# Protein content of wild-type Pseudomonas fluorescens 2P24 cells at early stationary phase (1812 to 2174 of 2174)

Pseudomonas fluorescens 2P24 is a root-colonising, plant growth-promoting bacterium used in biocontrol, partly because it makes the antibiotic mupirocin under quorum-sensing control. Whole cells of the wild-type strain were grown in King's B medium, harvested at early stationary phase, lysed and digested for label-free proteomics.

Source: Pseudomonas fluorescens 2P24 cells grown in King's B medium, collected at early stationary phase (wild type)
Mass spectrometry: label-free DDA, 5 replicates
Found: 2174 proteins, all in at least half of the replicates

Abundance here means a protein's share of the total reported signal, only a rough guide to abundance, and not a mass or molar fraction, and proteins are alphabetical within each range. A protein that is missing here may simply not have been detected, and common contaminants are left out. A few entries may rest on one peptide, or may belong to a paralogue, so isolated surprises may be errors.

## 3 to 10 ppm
Genome1_00043 diguanylate cyclase (2735113791); Genome1_00046 Alginate biosynthesis sensor protein KinB (2735113794); Genome1_00080 Tetratricopeptide repeat-containing protein (2735113828); Genome1_00120 transcriptional regulator RpiR family (2735113868); Genome1_00147 phosphoglycolate phosphatase (2735113895); Genome1_00162 pstS phosphate ABC transporter substrate-binding protein PhoT family (2735113910); Genome1_00165 pstB2 phosphate ABC transporter ATP-binding protein PhoT family (2735113913); Genome1_00175 chorismate lyase (2735113923).
Genome1_00183 osmC osmotically inducible protein OsmC (2735113931); Genome1_00189 DNA-binding transcriptional regulator LysR family (2735113937); Genome1_00258 type I secretion C-terminal target domain (VC_A0849 subclass) (2735114006); Genome1_00262 membrane fusion protein adhesin transport system (2735114010); Genome1_00271 Biotin-lipoyl like (2735114019); Genome1_00273 Ribosomal protein S18 acetylase RimI (2735114021); Genome1_00275 Microcystin-dependent protein (2735114023); Genome1_00292 Cd2+/Zn2+-exporting ATPase (2735114040).
Genome1_00293 transcriptional regulator MerR family (2735114041); Genome1_00311 Methyltransferase domain-containing protein (2735114059); Genome1_00319 L-cystine ABC transporter ATP-binding protein /Diaminopimelate ABC transporter ATP-binding protein (2735114067); Genome1_00333 acyl-CoA thioesterase (2735114081); Genome1_00337 rimK SSU ribosomal protein S6P modification protein (2735114085); Genome1_00347 3-hydroxyacyl-CoA dehydrogenase (2735114095); Genome1_00351 FdhD protein (2735114099); Genome1_00356 nudE ADP-ribose diphosphatase (2735114104).
Genome1_00381 Methyltransferase domain-containing protein (2735114129); Genome1_00470 ubiquinone biosynthesis protein UbiJ (2735114218); Genome1_00479 DUF971 family protein (2735114227); Genome1_00527 Methyltransferase domain-containing protein (2735114275); Genome1_00544 Nicotinamidase-related amidase (2735114292); Genome1_00566 diguanylate cyclase/phosphodiesterase with PAS/PAC and GAF sensor(s) (2735114314); Genome1_00576 Lipopolysaccharide kinase (Kdo/WaaP) family protein (2735114324); Genome1_00620 chemotaxis protein MotB (2735114368).
Genome1_00626 tRNA threonylcarbamoyladenosine biosynthesis protein TsaE (2735114374); Genome1_00652 Uncharacterized conserved protein Alpha-E superfamily (2735114400); Genome1_00666 livM2 amino acid/amide ABC transporter membrane protein 2 HAAT family (2735114414); Genome1_00676 desT transcriptional regulator TetR family (2735114424); Genome1_00745 NTP pyrophosphatase house-cleaning of non-canonical NTPs (2735114493); Genome1_00750 3-oxoacyl-[acyl-carrier protein] reductase (2735114498); Genome1_00758 hypothetical protein (2735114506); Genome1_00865 L-lactate dehydrogenase complex protein LldG (2735114612).
Genome1_00873 omlA Beta-barrel assembly machine subunit BamE (2735114620); Genome1_00875 recN DNA replication and repair protein RecN (2735114622); Genome1_00901 hypothetical protein (2735114648); Genome1_00905 Protein of unknown function (DUF1631) (2735114652); Genome1_00906 AmpD protein (2735114653); Genome1_00912 Phosphocarrier protein HPr /phosphoenolpyruvate--protein phosphotransferase /PTS system D-fructose-specific IIA component (F1P-forming) Frc family (2735114659); Genome1_00952 gatC aspartyl/glutamyl-tRNA(Asn/Gln) amidotransferase subunit C (2735114699); Genome1_00963 hypothetical protein (2735114710).
Genome1_00984 ttg2B phospholipid/cholesterol/gamma-HCH transport system permease protein (2735114731); Genome1_01061 xseA Exodeoxyribonuclease VII large subunit (2735114808); Genome1_01082 Mg2+ and Co2+ transporter CorB contains DUF21 CBS pair and CorC-HlyC domains (2735114829); Genome1_01116 response regulator receiver modulated diguanylate cyclase (2735114863); Genome1_01216 Mu-like prophage tail sheath protein gpL (2735114963); Genome1_01243 Uncharacterized conserved protein YehS DUF1456 family (2735114990); Genome1_01334 glucose ABC transporter ATP-binding protein (2735115081); Genome1_01372 diguanylate cyclase/phosphodiesterase (2735115119).
Genome1_01377 hypothetical protein (2735115124); Genome1_01464 HD-like signal output (HDOD) domain no enzymatic activity (2735115211); Genome1_01487 Mannose-6-phosphate isomerase cupin superfamily (2735115234); Genome1_01495 5-carboxymethyl-2-hydroxymuconate isomerase (2735115242); Genome1_01514 cyclic nucleotide-binding protein (2735115261); Genome1_01518 Protein of unknown function (DUF2937) (2735115265); Genome1_01553 filamentous hemagglutinin (2735115300); Genome1_01570 hypothetical protein (2735115317).
Genome1_01593 FimV C-terminal domain-containing protein (2735115340); Genome1_01610 flagellar basal-body rod protein FlgF (2735115357); Genome1_01635 flagellar hook-length control protein FliK (2735115382); Genome1_01646 flhA flagellar biosynthesis protein FlhA (2735115393); Genome1_01717 Glycosyltransferase involved in cell wall bisynthesis (2735115464); Genome1_01839 hypothetical protein (2735115586); Genome1_01965 7-cyano-7-deazaguanine reductase (2735115712); Genome1_01984 TIGR02646 family protein (2735115731).
Genome1_02093 catalase (2735115840); Genome1_02103 AMP-binding enzyme (2735115850); Genome1_02109 PA2550 acyl-CoA dehydrogenase (2735115856); Genome1_02139 selD selenophosphate synthase (2735115886); Genome1_02250 D-serine deaminase pyridoxal phosphate-dependent (2735115997); Genome1_02408 hypothetical protein (2735116155); Genome1_02441 hypothetical protein (2735116188); Genome1_02475 hydrogen cyanide synthase HcnA (2735116222).
Genome1_02479 transcriptional regulator RpiR family (2735116226); Genome1_02485 3D-(3 5/4)-trihydroxycyclohexane-1 2-dione hydrolase (2735116232); Genome1_02513 Predicted kinase aminoglycoside phosphotransferase (APT) family (2735116260); Genome1_02574 Acetyltransferase (GNAT) family protein (2735116321); Genome1_02577 chromate reductase (2735116324); Genome1_02585 Tetratricopeptide repeat-containing protein (2735116332); Genome1_02603 exonuclease SbcC (2735116350); Genome1_02605 Oxygen tolerance (2735116352).
Genome1_02609 Protein of unknown function DUF58 (2735116356); Genome1_02686 ADP-ribosyl-[dinitrogen reductase] hydrolase (2735116433); Genome1_02692 Cytochrome c mono- and diheme variants (2735116439); Genome1_02694 heme d1 biosynthesis radical SAM protein NirJ (2735116441); Genome1_02715 anaerobic nitric oxide reductase transcription regulator (2735116462); Genome1_02791 iron complex outermembrane recepter protein (2735116538); Genome1_02796 Uncharacterized conserved protein YkwD contains CAP (CSP/antigen 5/PR1) domain (2735116543); Genome1_02840 Undecaprenyl-diphosphatase (2735116587).
Genome1_03012 PAS domain S-box-containing protein (2735116759); Genome1_03025 Methyltransferase domain-containing protein (2735116772); Genome1_03028 DNA-binding transcriptional regulator LysR family (2735116775); Genome1_03092 Penicillin amidase (2735116839); Genome1_03093 Penicillin amidase (2735116840); Genome1_03262 formate dehydrogenase beta subunit (2735117009); Genome1_03276 AraC-type DNA-binding protein (2735117023); Genome1_03290 histidine triad (HIT) family protein (2735117037).
Genome1_03349 Beta-barrel assembly machine subunit BamE (2735117096); Genome1_03380 transcriptional regulator MarR family with acetyltransferase activity (2735117127); Genome1_03426 putative ATP-binding cassette transporter (2735117173); Genome1_03486 phloroglucinol synthase (2735117233); Genome1_03569 2-Methylisocitrate lyase PEP mutase family (2735117316); Genome1_03589 DNA-binding transcriptional regulator LysR family (2735117336); Genome1_03590 NAD(P)-dependent dehydrogenase short-chain alcohol dehydrogenase family (2735117337); Genome1_03620 hypothetical protein (2735117367).
Genome1_03631 2-polyprenyl-6-methoxyphenol hydroxylase (2735117378); Genome1_03639 dihydroflavonol-4-reductase (2735117386); Genome1_03645 Acyl transferase domain-containing protein (2735117392); Genome1_03649 Acyl transferase domain-containing protein (2735117396); Genome1_03652 natural product biosynthesis luciferase-like monooxygenase domain-containing protein (2735117399); Genome1_03670 transcriptional regulator IclR family (2735117417); Genome1_03682 transcriptional regulator LysR family (2735117429); Genome1_03746 Kef-type potassium/proton antiporter accessory protein CPA2 family (2735117493).
Genome1_03799 type II/III secretion system short domain-containing protein (2735117546); Genome1_03854 transcriptional regulator AsnC family (2735117601); Genome1_03872 ribokinase (2735117619); Genome1_03889 membrane fusion protein multidrug efflux system (2735117636); Genome1_03890 efflux transporter outer membrane factor (OMF) lipoprotein NodT family (2735117637); Genome1_03891 transcriptional regulator MarR family (2735117638); Genome1_03940 regulator RcnB of Ni and Co efflux (2735117687); Genome1_03965 NAD(P)-dependent dehydrogenase short-chain alcohol dehydrogenase family (2735117712).
Genome1_03974 FimV C-terminal domain-containing protein (2735117721); Genome1_03982 transcriptional regulator LysR family (2735117729); Genome1_04005 two component transcriptional regulator winged helix family (2735117752); Genome1_04009 hypothetical protein (2735117756); Genome1_04090 zinc transport system substrate-binding protein (2735117837); Genome1_04135 enoyl-CoA hydratase (2735117882); Genome1_04202 UDP-N-acetylmuramate dehydrogenase (2735117949); Genome1_04208 biopolymer transport protein ExbB (2735117955).
Genome1_04216 hypothetical protein (2735117963); Genome1_04249 hypothetical protein (2735117996); Genome1_04311 acireductone dioxygenase apoprotein (2735118058); Genome1_04393 DNA recombination protein RmuC (2735118140); Genome1_04426 23S rRNA m(5)U-1939 methyltransferase (2735118173); Genome1_04434 heat shock protein HslJ (2735118181); Genome1_04458 ATP-binding protein PrsD (2735118205); Genome1_04467 flagella synthesis protein FlgN (2735118214).
Genome1_04471 hypothetical protein (2735118218); Genome1_04483 Hemolysin activation/secretion protein (2735118230); Genome1_04563 colR two component transcriptional regulator winged helix family (2735118310); Genome1_04607 two-component system response regulator AauR (2735118354); Genome1_04613 glycine cleavage system H protein (2735118360); Genome1_04634 Cell division and transport-associated protein TolA (2735118381); Genome1_04638 ruvB Holliday junction DNA helicase subunit RuvB (2735118385); Genome1_04677 PilZ domain-containing protein (2735118424).
Genome1_04704 ADP-ribose pyrophosphatase YjhB NUDIX family (2735118451); Genome1_04742 NADPH-dependent ferric siderophore reductase contains FAD-binding and SIP domains (2735118489); Genome1_04765 recO DNA replication and repair protein RecO (2735118512); Genome1_04824 algA mannose-1-phosphate guanylyltransferase (GDP) /mannose-6-phosphate isomerase type 2 (2735118571); Genome1_04851 Penicillin-binding Protein dimerisation domain-containing protein (2735118598); Genome1_04869 transcriptional regulator AraC family with amidase-like domain (2735118616); Genome1_04889 hypothetical protein (2735118636); Genome1_04910 transcriptional regulator IclR family (2735118657).
Genome1_04938 slyD FKBP-type peptidyl prolyl cis-trans isomerase /Apo-metallochaperone SlyD (2735118685); Genome1_04943 dinuclear metal center protein YbgI/SA1388 family (2735118690); Genome1_04958 hypothetical protein (2735118705); Genome1_04959 sulfate permease SulP family (2735118706); Genome1_04976 [protein release factor]-glutamine N5-methyltransferase (2735118723); Genome1_05014 hypothetical protein (2735118761); Genome1_05050 2-amino-4-hydroxy-6-hydroxymethyldihydropteridine diphosphokinase (2735118797); Genome1_05081 uncharacterized protein (2735118828).
Genome1_05087 type IV pilus assembly protein PilE (2735118834); Genome1_05099 mviN putative peptidoglycan lipid II flippase (2735118846); Genome1_05127 transcriptional regulator GntR family (2735118874); Genome1_05138 ferredoxin--NADP+ reductase (2735118885); Genome1_05153 trmA tRNA (uracil-5-)-methyltransferase (2735118900); Genome1_05192 hrpB ATP-dependent helicase HrpB (2735118939); Genome1_05241 HIM1 protein (2735118988); Genome1_05257 Outer membrane protein OmpA (2735119004).
Genome1_05273 Glutathionylspermidine synthase (2735119020); Genome1_05282 Uncharacterized conserved protein YfaP DUF2135 family (2735119029); Genome1_05283 DUF2300 domain-containing protein YfaQ (2735119030); Genome1_05361 Ribosomal protein L22p/L17e (2735119108); Genome1_05401 anhydro-N-acetylmuramic acid kinase (2735119148); Genome1_05402 erpA Iron-sulfur cluster insertion apoprotein erpA (2735119149); Genome1_05414 trpD anthranilate phosphoribosyltransferase (2735119161); Genome1_05428 Protein of unknown function (DUF3530) (2735119175).
Genome1_05434 pdxA 4-hydroxythreonine-4-phosphate dehydrogenase (2735119181); Genome1_05449 dnaG DNA primase (2735119196); Genome1_05456 5-aminopentanamidase (2735119203); Genome1_05498 Protein of unknown function VcgC/VcgE (DUF2780) (2735119245); Genome1_05550 hypothetical protein (2735119297); Genome1_05595 16S rRNA m(3)U-1498 methyltransferase (2735119342); Genome1_05630 YggT family protein (2735119377); Genome1_05660 mutM DNA-(apurinic or apyrimidinic site) lyase /Formamidopyrimidine-DNA glycosylase (2735119407).
Genome1_05671 small GTP-binding protein domain-containing protein (2735119418); Genome1_05675 hypothetical protein (DUF2059) (2735119422); Genome1_05676 Lysophospholipase alpha-beta hydrolase superfamily (2735119423); Genome1_05716 penicillin amidase (2735119463); Genome1_05741 acetylornithine deacetylase (2735119488); Genome1_05749 glycine cleavage system H protein (2735119496); Genome1_05758 zapA cell division protein ZapA (2735119505); Genome1_05793 Mechanosensitive ion channel (2735119540).
Genome1_05852 dut deoxyuridine 5'-triphosphate nucleotidohydrolase (2735119599); Genome1_05882 putative ABC transport system permease protein (2735119629); Genome1_05885 serine/threonine protein phosphatase Stp1 (2735119632); Genome1_05923 Protein of unknown function (DUF3301) (2735119670); Genome1_05945 hypothetical protein (2735119692); Genome1_05947 GDP-4-dehydro-6-deoxy-D-mannose reductase (2735119694); Genome1_05958 nudix-type nucleoside diphosphatase YffH/AdpP family (2735119705); Genome1_05959 NAD+ synthase (2735119706).
Genome1_05965 Helix-turn-helix domain-containing protein (2735119712).

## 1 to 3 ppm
Genome1_00008 1-acyl-sn-glycerol-3-phosphate acyltransferase (2735113756); Genome1_00041 Thiol:disulfide interchange protein DsbA (2735113789); Genome1_00157 hypothetical protein (2735113905); Genome1_00178 hupA bacterial nucleoid protein HU alpha subunit (2735113926); Genome1_00355 putative hydrolase of the HAD superfamily (2735114103); Genome1_00387 tRNA(fMet)-specific endonuclease VapC (2735114135); Genome1_00427 Uncharacterized membrane protein (2735114175); Genome1_00523 fabG 3-oxoacyl-[acyl-carrier protein] reductase (2735114271); Genome1_00614 hypothetical protein (2735114362); Genome1_00684 psiF repeat-containing protein (2735114432); Genome1_00778 transcriptional regulator TetR family (2735114526); Genome1_00815 Plasmid stability protein (2735114563); Genome1_00849 hypothetical protein (2735114597); Genome1_00859 hypothetical protein (2735114607); Genome1_00900 Zein-binding (2735114647); Genome1_01009 hypothetical protein (2735114756); Genome1_01075 tadA tRNA(Arg) A34 adenosine deaminase TadA (2735114822).
Genome1_01113 chemotaxis-related protein WspD (2735114860); Genome1_01135 rsmJ 16S rRNA (guanine1516-N2)-methyltransferase (2735114882); Genome1_01137 membrane fusion protein multidrug efflux system (2735114884); Genome1_01171 rnhB RNase HII (2735114918); Genome1_01182 fghA S-formylglutathione hydrolase (2735114929); Genome1_01357 Acetyltransferase (GNAT) domain-containing protein (2735115104); Genome1_01385 pcaR transcriptional regulator IclR family (2735115132); Genome1_01412 hypothetical protein (2735115159); Genome1_01594 NTE family protein (2735115341); Genome1_01604 trkH trk system potassium uptake protein TrkH (2735115351); Genome1_01611 flgG flagellar basal-body rod protein FlgG (2735115358); Genome1_01621 flagellar protein FliS (2735115368); Genome1_01655 chemotaxis protein MotB (2735115402); Genome1_01664 ccmC heme exporter protein C (2735115411); Genome1_01691 putative protein-disulfide isomerase (2735115438); Genome1_01735 NTE family protein (2735115482); Genome1_01738 acyl-CoA thioesterase II (2735115485).
Genome1_01788 dgt dGTPase (2735115535); Genome1_01791 Membrane-anchored ribosome-binding protein inhibits growth in stationary phase ElaB/YqjD/DUF883 family (2735115538); Genome1_01886 guaD guanine deaminase (2735115633); Genome1_01909 cytochrome oxidase maturation protein cbb3-type (2735115656); Genome1_01911 hypothetical protein (2735115658); Genome1_02097 SOS-response transcriptional repressor LexA (RecA-mediated autopeptidase) (2735115844); Genome1_02115 arginine N-succinyltransferase (2735115862); Genome1_02145 Protein of unknown function (DUF1615) (2735115892); Genome1_02398 molybdate transport system substrate-binding protein (2735116145); Genome1_02566 microcin C transport system permease protein (2735116313); Genome1_02582 Calcineurin-like phosphoesterase (2735116329); Genome1_02678 iron complex outermembrane recepter protein (2735116425); Genome1_02724 two-component system NarL family nitrate/nitrite sensor histidine kinase NarX (2735116471); Genome1_02747 diguanylate cyclase (2735116494); Genome1_02813 nitrilase (2735116560); Genome1_02877 oprN outer membrane protein multidrug efflux system (2735116624); Genome1_02884 transcriptional regulator TetR family (2735116631).
Genome1_03066 Murein L D-transpeptidase YcbB/YkuD (2735116813); Genome1_03082 delta1-piperideine-2-carboxylate reductase (2735116829); Genome1_03107 4-alpha-glucanotransferase (2735116854); Genome1_03122 transcriptional regulator AsnC family (2735116869); Genome1_03169 putative acetyltransferase (2735116916); Genome1_03345 glutathione S-transferase (2735117092); Genome1_03428 putative ATP-binding cassette transporter (2735117175); Genome1_03624 3-oxoacyl-[acyl-carrier protein] reductase (2735117371); Genome1_03715 Acetyltransferase (GNAT) domain-containing protein (2735117462); Genome1_03747 Kef-type potassium/proton antiporter CPA2 family (2735117494); Genome1_03793 ADP-ribose pyrophosphatase YjhB NUDIX family (2735117540); Genome1_03869 hypothetical protein (2735117616); Genome1_03878 Protein of unknown function (DUF1654) (2735117625); Genome1_04040 putative ATP-binding cassette transporter (2735117787); Genome1_04137 magnesium transporter (2735117884); Genome1_04163 dgoD galactonate dehydratase (2735117910); Genome1_04165 2-keto-3-deoxygalactonate kinase (2735117912).
Genome1_04180 TatD DNase family protein (2735117927); Genome1_04200 isoquinoline 1-oxidoreductase beta subunit (2735117947); Genome1_04385 transcriptional regulator TetR family (2735118132); Genome1_04450 enterobactin synthetase component D (2735118197); Genome1_04460 flagellar basal-body rod modification protein FlgD (2735118207); Genome1_04639 ruvA Holliday junction DNA helicase subunit RuvA (2735118386); Genome1_04671 hypothetical protein (2735118418); Genome1_04688 NADH-FMN oxidoreductase RutF flavin reductase (DIM6/NTAB) family (2735118435); Genome1_04749 Carbonic anhydrase or acetyltransferase isoleucine patch superfamily (2735118496); Genome1_04783 Ketosteroid isomerase-related protein (2735118530); Genome1_04785 transcriptional regulator GntR family (2735118532); Genome1_04805 Predicted transcriptional regulator YheO contains PAS and DNA-binding HTH domains (2735118552); Genome1_04928 D-erythro-7 8-dihydroneopterin triphosphate epimerase (2735118675); Genome1_04930 HopJ type III effector protein (2735118677); Genome1_04934 CysZ protein (2735118681); Genome1_04947 Putative SOS response-associated peptidase YedK (2735118694); Genome1_05000 (R)-amidase (2735118747).
Genome1_05189 hypothetical protein (2735118936); Genome1_05201 putative acyl-CoA dehydrogenase (2735118948); Genome1_05217 holA DNA polymerase III delta subunit (2735118964); Genome1_05229 peptidoglycan glycosyltransferase /cell elongation-specific peptidoglycan D D-transpeptidase (2735118976); Genome1_05248 eutB Ethanolamine ammonia-lyase heavy chain (2735118995); Genome1_05270 hypothetical protein (2735119017); Genome1_05301 ribE riboflavin synthase alpha chain (2735119048); Genome1_05308 Protein of unknown function (DUF2796) (2735119055); Genome1_05405 nitronate monooxygenase (2735119152); Genome1_05426 two component transcriptional regulator LuxR family (2735119173); Genome1_05457 pyrroloquinoline quinone synthesis related protease (pqqF). Metallo peptidase. MEROPS family M16A (2735119204); Genome1_05527 Protein of unknown function (DUF3010) (2735119274); Genome1_05619 protein TonB (2735119366); Genome1_05669 folA dihydrofolate reductase (2735119416); Genome1_05761 Predicted RNA-binding protein contains PUA-like domain (2735119508); Genome1_05869 outer membrane transport energization protein TonB (2735119616); Genome1_05919 NmrA-like family protein (2735119666).
Genome1_05934 cyclopropane-fatty-acyl-phospholipid synthase (2735119681).

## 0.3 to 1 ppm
Genome1_00003 recF DNA replication and repair protein RecF (2735113751); Genome1_00044 N-acetylmuramoyl-L-alanine amidase (2735113792); Genome1_00075 LysM domain-containing protein (2735113823); Genome1_00092 Reverse transcriptase (RNA-dependent DNA polymerase) (2735113840); Genome1_00111 Acyl-CoA hydrolase (2735113859); Genome1_00267 hypothetical protein (2735114015); Genome1_00299 rppH putative (di)nucleoside polyphosphate hydrolase (2735114047); Genome1_00362 dTDP-4-dehydrorhamnose 3 5-epimerase (2735114110); Genome1_00661 transcriptional regulator LysR family (2735114409); Genome1_00932 peptide/nickel transport system substrate-binding protein/dipeptide transport system substrate-binding protein (2735114679); Genome1_01282 Uncharacterized membrane protein (2735115029); Genome1_01285 Outer membrane protein OmpA (2735115032); Genome1_01292 putative lipoprotein (2735115039); Genome1_01746 transcription elongation factor GreB (2735115493); Genome1_01756 ketopantoate reductase (2735115503); Genome1_02290 transcriptional regulator AraC family (2735116037); Genome1_02400 Predicted transcriptional regulator YdeE contains AraC-type DNA-binding domain (2735116147); Genome1_02531 Lactate dehydrogenase (2735116278); Genome1_02573 dnaQ DNA polymerase III epsilon subunit (2735116320); Genome1_02807 ech vanillin synthase /trans-feruloyl-CoA hydratase (2735116554); Genome1_03049 hypothetical protein (2735116796); Genome1_03199 PQQ-dependent catabolism-associated CXXCW motif protein (2735116946); Genome1_03480 hypothetical protein (2735117227); Genome1_03578 Nicotinamidase-related amidase (2735117325); Genome1_03597 hypothetical protein (2735117344); Genome1_03819 hypothetical protein (2735117566); Genome1_04127 Suppressor of fused protein (SUFU) (2735117874).
Genome1_04164 2-keto-3-deoxy-phosphogalactonate aldolase (2735117911); Genome1_04274 hypothetical protein (2735118021); Genome1_04417 Predicted PurR-regulated permease PerM (2735118164); Genome1_05030 protein of unknown function (DUF4124) (2735118777); Genome1_05429 DnaJ like chaperone protein (2735119176); Genome1_05565 Membrane-bound lysozyme-inhibitor of c-type lysozyme (2735119312); Genome1_05654 coniferyl-aldehyde dehydrogenase (2735119401); Genome1_05818 secondary thiamine-phosphate synthase enzyme (2735119565).

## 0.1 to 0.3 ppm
Genome1_00056 phospholipid/cholesterol/gamma-HCH transport system ATP-binding protein (2735113804); Genome1_00177 rubB rubredoxin-NAD+ reductase (2735113925); Genome1_00180 hypothetical protein (2735113928); Genome1_00348 acyl-CoA thioester hydrolase (2735114096); Genome1_00432 Beta-barrel assembly machine subunit BamE (2735114180); Genome1_00472 putative polyhydroxyalkanoic acid system protein (2735114220); Genome1_01002 Protein of unknown function (DUF1302) (2735114749); Genome1_01274 SEC-C motif-containing protein (2735115021); Genome1_03946 D-glucuronyl C5-epimerase C-terminus (2735117693); Genome1_04771 lipopolysaccharide export system permease protein (2735118518); Genome1_05095 FKBP-type peptidyl-prolyl cis-trans isomerase SlpA (2735118842); Genome1_05932 Protein of unknown function (DUF3617) (2735119679); Genome1_05961 nicotinamidase/pyrazinamidase (2735119708); Genome1_05984 rnpA ribonuclease P protein component (2735119731).

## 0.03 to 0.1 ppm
Genome1_01946 lexA1 SOS-response transcriptional repressor LexA (2735115693); Genome1_05720 potI putrescine transport system permease protein (2735119467).